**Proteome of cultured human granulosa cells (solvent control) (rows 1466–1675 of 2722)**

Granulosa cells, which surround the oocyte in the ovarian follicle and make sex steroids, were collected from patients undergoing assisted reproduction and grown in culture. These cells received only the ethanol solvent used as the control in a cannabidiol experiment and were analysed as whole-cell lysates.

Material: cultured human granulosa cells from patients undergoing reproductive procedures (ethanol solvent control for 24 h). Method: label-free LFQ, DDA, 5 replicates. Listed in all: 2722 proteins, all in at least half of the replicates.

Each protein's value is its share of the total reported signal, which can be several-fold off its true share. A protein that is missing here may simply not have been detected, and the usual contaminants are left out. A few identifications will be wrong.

1466. GNG12 Guanine nucleotide-binding protein G(I)/G(S)/G(O) subunit gamma-12 [69 ppm]
1467. RBX1 E3 ubiquitin-protein ligase RBX1 [69 ppm]
1468. MTCH1 Mitochondrial carrier homolog 1 [69 ppm]
1469. NSUN2 RNA cytosine C(5)-methyltransferase NSUN2 [68 ppm]
1470. INS/INS-IGF2 Insulin [68 ppm, found in 3 of 5]
1471. TIMM50 Mitochondrial import inner membrane translocase subunit TIM50 [68 ppm]
1472. AP3M1 AP-3 complex subunit mu-1 [68 ppm]
1473. MTAP S-methyl-5'-thioadenosine phosphorylase [68 ppm]
1474. GMFB Glia maturation factor beta [68 ppm]
1475. DAD1 Dolichyl-diphosphooligosaccharide--protein glycosyltransferase subunit DAD1 [67 ppm]
1476. ATP6V1G1 V-type proton ATPase subunit G 1 [67 ppm]
1477. RAB3GAP2 Rab3 GTPase-activating protein non-catalytic subunit [67 ppm]
1478. PYM1 Partner of Y14 and mago [67 ppm]
1479. LACTB Serine beta-lactamase-like protein LACTB, mitochondrial [67 ppm]
1480. PPME1 Protein phosphatase methylesterase 1 [67 ppm]
1481. FAHD1 Oxaloacetate tautomerase FAHD1, mitochondrial [67 ppm]
1482. DTYMK Thymidylate kinase [67 ppm]
1483. ENSA Alpha-endosulfine [67 ppm]
1484. ERLEC1 Endoplasmic reticulum lectin 1 [67 ppm]
1485. H1-10 Histone H1.10 [67 ppm]
1486. RHOC Rho-related GTP-binding protein RhoC [66 ppm]
1487. SPCS3 Signal peptidase complex subunit 3 [66 ppm]
1488. NDUFA4 Cytochrome c oxidase subunit NDUFA4 [66 ppm]
1489. ALDH16A1 Aldehyde dehydrogenase family 16 member A1 [66 ppm]
1490. RAB3GAP1 Rab3 GTPase-activating protein catalytic subunit [66 ppm]
1491. CIRBP Cold-inducible RNA-binding protein [66 ppm]
1492. XRN2 5'-3' exoribonuclease 2 [66 ppm]
1493. PDLIM7 PDZ and LIM domain protein 7 [66 ppm]
1494. ADRM1 Proteasomal ubiquitin receptor ADRM1 [66 ppm]
1495. DNASE2 Deoxyribonuclease-2-alpha [66 ppm]
1496. MAIP1 m-AAA protease-interacting protein 1, mitochondrial [66 ppm, found in 4 of 5]
1497. SFN 14-3-3 protein sigma [65 ppm, found in 3 of 5]
1498. GYG1 Glycogenin-1 [65 ppm]
1499. CAMK2D Calcium/calmodulin-dependent protein kinase type II subunit delta [65 ppm]
1500. PPM1G Protein phosphatase 1G [65 ppm, found in 4 of 5]
1501. MCCC1 Methylcrotonoyl-CoA carboxylase subunit alpha, mitochondrial [65 ppm]
1502. RANBP3 Ran-binding protein 3 [65 ppm]
1503. TBCB Tubulin-folding cofactor B [65 ppm]
1504. MAVS Mitochondrial antiviral-signaling protein [65 ppm]
1505. SART3 Spliceosome associated factor 3, U4/U6 recycling protein [65 ppm]
1506. SF3B5 Splicing factor 3B subunit 5 [65 ppm]
1507. MTX1 Metaxin-1 [64 ppm]
1508. MPST 3-mercaptopyruvate sulfurtransferase [64 ppm]
1509. PTGES2 Prostaglandin E synthase 2 [64 ppm]
1510. PYCR2 Pyrroline-5-carboxylate reductase 2 [64 ppm]
1511. SVIL Supervillin [64 ppm]
1512. CUTA Protein CutA [64 ppm]
1513. SLC47A1 Multidrug and toxin extrusion protein 1 [64 ppm]
1514. STX12 Syntaxin-12 [64 ppm]
1515. BTF3 Transcription factor BTF3 [64 ppm]
1516. MAGT1 Dolichyl-diphosphooligosaccharide--protein glycosyltransferase subunit MAGT1 [64 ppm]
1517. FAM107B Protein FAM107B [64 ppm, found in 4 of 5]
1518. TRIOBP TRIO and F-actin-binding protein [64 ppm, found in 4 of 5]
1519. HLA-DRB1 HLA class II histocompatibility antigen, DRB1 beta chain [64 ppm, found in 3 of 5]
1520. TM7SF2 Delta(14)-sterol reductase TM7SF2 [64 ppm]
1521. PPIL1 Peptidyl-prolyl cis-trans isomerase-like 1 [64 ppm]
1522. DPM1 Dolichol-phosphate mannosyltransferase subunit 1 [64 ppm]
1523. GNAI3 Guanine nucleotide-binding protein G(i) subunit alpha-3 [64 ppm]
1524. LYPLA1 Acyl-protein thioesterase 1 [64 ppm]
1525. COX20 Cytochrome c oxidase assembly protein COX20, mitochondrial [64 ppm]
1526. PSMD9 26S proteasome non-ATPase regulatory subunit 9 [63 ppm]
1527. TCAF1 TRPM8 channel-associated factor 1 [63 ppm]
1528. MACROH2A2 Core histone macro-H2A.2 [63 ppm]
1529. DHRS4 Dehydrogenase/reductase SDR family member 4 [63 ppm]
1530. SBDS Ribosome maturation protein SBDS [63 ppm]
1531. GPX4 Phospholipid hydroperoxide glutathione peroxidase GPX4 [63 ppm]
1532. ZMPSTE24 CAAX prenyl protease 1 homolog [63 ppm]
1533. AGFG1 Arf-GAP domain and FG repeat-containing protein 1 [63 ppm]
1534. TXLNA Alpha-taxilin [63 ppm]
1535. TP53I3 Quinone oxidoreductase PIG3 [63 ppm]
1536. COASY Bifunctional coenzyme A synthase [63 ppm]
1537. TFAM Transcription factor A, mitochondrial [63 ppm]
1538. HSPG2 Basement membrane-specific heparan sulfate proteoglycan core protein [63 ppm]
1539. TOM1 Target of Myb1 membrane trafficking protein [63 ppm]
1540. NEK9 Serine/threonine-protein kinase Nek9 [62 ppm]
1541. CAD Multifunctional protein CAD [62 ppm]
1542. CLCC1 Chloride channel CLIC-like protein 1 [62 ppm]
1543. NDUFA13 NADH dehydrogenase [ubiquinone] 1 alpha subcomplex subunit 13 [62 ppm]
1544. ATP5MF ATP synthase F(0) complex subunit f, mitochondrial [62 ppm]
1545. SNRPA1 U2 small nuclear ribonucleoprotein A' [62 ppm]
1546. GPX8 Probable glutathione peroxidase 8 [62 ppm]
1547. DYNC1LI2 Cytoplasmic dynein 1 light intermediate chain 2 [62 ppm]
1548. VTA1 Vacuolar protein sorting-associated protein VTA1 homolog [62 ppm]
1549. SUMO1/SUMO1P1 Small ubiquitin-related modifier 1 [62 ppm]
1550. COL1A2 Collagen alpha-2(I) chain [62 ppm, found in 3 of 5]
1551. ABHD14B Putative protein-lysine deacylase ABHD14B [62 ppm]
1552. RAB1A Ras-related protein Rab-1A [61 ppm]
1553. STXBP2 Syntaxin-binding protein 2 [61 ppm]
1554. ISOC2 Isochorismatase domain-containing protein 2 [61 ppm]
1555. NDUFC2 NADH dehydrogenase [ubiquinone] 1 subunit C2 [61 ppm]
1556. TIMMDC1 Complex I assembly factor TIMMDC1, mitochondrial [61 ppm]
1557. ARL3 ADP-ribosylation factor-like protein 3 [61 ppm]
1558. NDUFB9 NADH dehydrogenase [ubiquinone] 1 beta subcomplex subunit 9 [61 ppm]
1559. ACTL6A Actin-like protein 6A [61 ppm]
1560. TNS3 Tensin-3 [61 ppm]
1561. PITPNB Phosphatidylinositol transfer protein beta isoform [61 ppm]
1562. PNPO Pyridoxine-5'-phosphate oxidase [61 ppm]
1563. ACP1 Low molecular weight phosphotyrosine protein phosphatase [61 ppm]
1564. CHORDC1 Cysteine and histidine-rich domain-containing protein 1 [61 ppm]
1565. TMEM33 Transmembrane protein 33 [61 ppm, found in 4 of 5]
1566. SARS2 Serine--tRNA ligase, mitochondrial [61 ppm]
1567. SLC12A2 Solute carrier family 12 member 2 [60 ppm]
1568. RBM3 RNA-binding protein 3 [60 ppm]
1569. CD2AP CD2-associated protein [60 ppm]
1570. PSAT1 Phosphoserine aminotransferase [60 ppm, found in 4 of 5]
1571. KPNA6 Importin subunit alpha-7 [60 ppm]
1572. NDUFB4 NADH dehydrogenase [ubiquinone] 1 beta subcomplex subunit 4 [60 ppm]
1573. TMEM120A Transmembrane protein 120A [60 ppm]
1574. GBP2 Guanylate-binding protein 2 [60 ppm, found in 4 of 5]
1575. LAMB2 Laminin subunit beta-2 [60 ppm]
1576. RBBP7 Histone-binding protein RBBP7 [60 ppm]
1577. DDRGK1 DDRGK domain-containing protein 1 [60 ppm]
1578. EIF2AK2 Interferon-induced, double-stranded RNA-activated protein kinase [59 ppm]
1579. APPL2 DCC-interacting protein 13-beta [59 ppm]
1580. OS9 Protein OS-9 [59 ppm]
1581. NUDT9 ADP-ribose pyrophosphatase, mitochondrial [59 ppm]
1582. ACE2 Angiotensin-converting enzyme 2 [59 ppm, found in 4 of 5]
1583. KPNA4 Importin subunit alpha-3 [59 ppm]
1584. AP1G1 AP-1 complex subunit gamma-1 [59 ppm]
1585. CASK Peripheral plasma membrane protein CASK [59 ppm]
1586. BCAT2 Branched-chain-amino-acid aminotransferase, mitochondrial [59 ppm]
1587. CISD2 CDGSH iron-sulfur domain-containing protein 2 [59 ppm]
1588. DNAJC11 DnaJ homolog subfamily C member 11 [58 ppm]
1589. ECPAS Proteasome adapter and scaffold protein ECM29 [58 ppm]
1590. TYMP Thymidine phosphorylase [58 ppm]
1591. NASP Nuclear autoantigenic sperm protein [58 ppm]
1592. EIF3K Eukaryotic translation initiation factor 3 subunit K [57 ppm]
1593. TBC1D4 TBC1 domain family member 4 [57 ppm]
1594. SAR1B Small COPII coat GTPase SAR1B [57 ppm]
1595. ARFIP1 Arfaptin-1 [57 ppm]
1596. EDF1 Endothelial differentiation-related factor 1 [57 ppm]
1597. SEL1L Protein sel-1 homolog 1 [57 ppm]
1598. COQ9 Ubiquinone biosynthesis protein COQ9, mitochondrial [57 ppm]
1599. RAB34 Ras-related protein Rab-34 [57 ppm]
1600. SRPRA Signal recognition particle receptor subunit alpha [57 ppm]
1601. SNRPF Small nuclear ribonucleoprotein F [57 ppm]
1602. MCTS1 Malignant T-cell-amplified sequence 1 [57 ppm]
1603. JPT2 Jupiter microtubule associated homolog 2 [56 ppm]
1604. SNRPC U1 small nuclear ribonucleoprotein C [56 ppm]
1605. BDH2 Dehydrogenase/reductase SDR family member 6 [56 ppm]
1606. ATP6V1E1 V-type proton ATPase subunit E 1 [56 ppm]
1607. MYO5A Unconventional myosin-Va [56 ppm]
1608. PCCB Propionyl-CoA carboxylase beta chain, mitochondrial [56 ppm]
1609. CMC1 COX assembly mitochondrial protein homolog [56 ppm]
1610. NAGLU Alpha-N-acetylglucosaminidase [56 ppm]
1611. UBXN4 UBX domain-containing protein 4 [56 ppm]
1612. ACOT7 Cytosolic acyl coenzyme A thioester hydrolase [55 ppm]
1613. ACBD5 Acyl-CoA-binding domain-containing protein 5 [55 ppm]
1614. PSME3 Proteasome activator complex subunit 3 [55 ppm]
1615. CD44 CD44 antigen [55 ppm, found in 4 of 5]
1616. LRP1 Prolow-density lipoprotein receptor-related protein 1 [55 ppm]
1617. EIF2B3 Translation initiation factor eIF2B subunit gamma [55 ppm]
1618. SPART Spartin [55 ppm]
1619. DDAH2 Putative hydrolase DDAH2 [55 ppm]
1620. SCAMP1 Secretory carrier-associated membrane protein 1 [55 ppm]
1621. TSG101 Tumor susceptibility gene 101 protein [55 ppm]
1622. PTPA Serine/threonine-protein phosphatase 2A activator [55 ppm]
1623. UROD Uroporphyrinogen decarboxylase [55 ppm]
1624. KPNA3 Importin subunit alpha-4 [55 ppm]
1625. MTARC2 Mitochondrial amidoxime reducing component 2 [55 ppm]
1626. PFN2 Profilin-2 [55 ppm]
1627. PML Protein PML [54 ppm]
1628. THBS1 Thrombospondin-1 [54 ppm, found in 4 of 5]
1629. NUP62 Nuclear pore glycoprotein p62 [54 ppm]
1630. SEC11A Signal peptidase complex catalytic subunit SEC11A [54 ppm]
1631. CRK Adapter molecule crk [54 ppm]
1632. EIF1 Eukaryotic translation initiation factor 1 [54 ppm]
1633. PPP1R7 Protein phosphatase 1 regulatory subunit 7 [54 ppm]
1634. PDE12 2',5'-phosphodiesterase 12 [54 ppm]
1635. SEC24D Protein transport protein Sec24D [54 ppm]
1636. NUP155 Nuclear pore complex protein Nup155 [54 ppm]
1637. GNAS Guanine nucleotide-binding protein G(s) subunit alpha isoforms XLas [54 ppm]
1638. MRPS22 Small ribosomal subunit protein mS22 [53 ppm]
1639. NAA50 N-alpha-acetyltransferase 50 [53 ppm]
1640. STAM Signal transducing adapter molecule 1 [53 ppm]
1641. CUL3 Cullin-3 [53 ppm]
1642. GALM Galactose mutarotase [53 ppm]
1643. TRPV2 Transient receptor potential cation channel subfamily V member 2 [53 ppm]
1644. ECI1 Enoyl-CoA delta isomerase 1, mitochondrial [53 ppm]
1645. ATP6V0A1 V-type proton ATPase 116 kDa subunit a 1 [53 ppm]
1646. ANKFY1 Rabankyrin-5 [53 ppm]
1647. SAE1 SUMO-activating enzyme subunit 1 [53 ppm, found in 4 of 5]
1648. FBP1 Fructose-1,6-bisphosphatase 1 [52 ppm]
1649. TEX264 Testis-expressed protein 264 [52 ppm]
1650. SLC39A14 Metal cation symporter ZIP14 [52 ppm]
1651. NDUFA6 NADH dehydrogenase [ubiquinone] 1 alpha subcomplex subunit 6 [52 ppm]
1652. ITPA Inosine triphosphate pyrophosphatase [52 ppm, found in 4 of 5]
1653. MINPP1 Multiple inositol polyphosphate phosphatase 1 [52 ppm]
1654. UBE2D3/UBE2D2 Ubiquitin-conjugating enzyme E2 D3 [52 ppm]
1655. USP47 Ubiquitin carboxyl-terminal hydrolase 47 [52 ppm]
1656. BCKDHA 2-oxoisovalerate dehydrogenase subunit alpha, mitochondrial [52 ppm]
1657. TIAL1 Nucleolysin TIAR [52 ppm]
1658. TMT1A Thiol S-methyltransferase TMT1A [52 ppm]
1659. LAMTOR3 Ragulator complex protein LAMTOR3 [52 ppm]
1660. NAA10 N-alpha-acetyltransferase 10 [52 ppm]
1661. WDR77 Methylosome protein WDR77 [52 ppm]
1662. MYL9 Myosin regulatory light polypeptide 9 [52 ppm]
1663. PSMD10 26S proteasome non-ATPase regulatory subunit 10 [52 ppm]
1664. MICOS13 MICOS complex subunit MIC13 [51 ppm]
1665. DDX23 Probable ATP-dependent RNA helicase DDX23 [51 ppm]
1666. SPTLC1 Serine palmitoyltransferase 1 [51 ppm, found in 4 of 5]
1667. SQLE Squalene monooxygenase [51 ppm, found in 4 of 5]
1668. MPDU1 Mannose-P-dolichol utilization defect 1 protein [51 ppm]
1669. RETSAT All-trans-retinol 13,14-reductase [51 ppm]
1670. SMARCC2 SWI/SNF complex subunit SMARCC2 [51 ppm]
1671. DYNLRB1 Dynein light chain roadblock-type 1 [51 ppm]
1672. SOAT1 Sterol O-acyltransferase 1 [51 ppm]
1673. SCAMP2 Secretory carrier-associated membrane protein 2 [51 ppm]
1674. COL6A1 Collagen alpha-1(VI) chain [51 ppm, found in 4 of 5]
1675. ATP1B1 Sodium/potassium-transporting ATPase subunit beta-1 [51 ppm]